== CCDC170, coiled-coil domain containing 170 in Sus scrofa ==

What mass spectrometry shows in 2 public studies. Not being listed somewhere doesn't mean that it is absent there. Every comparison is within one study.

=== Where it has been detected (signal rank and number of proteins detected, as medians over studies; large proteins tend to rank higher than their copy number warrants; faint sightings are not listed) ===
• left ventricle	#3100 of 5000 (1 study)
• right ventricle	#3300 of 5000 (1 study)
• left atrium	#3400 of 5200 (1 study)
• endometrium	#3500 of 5100 (1 study)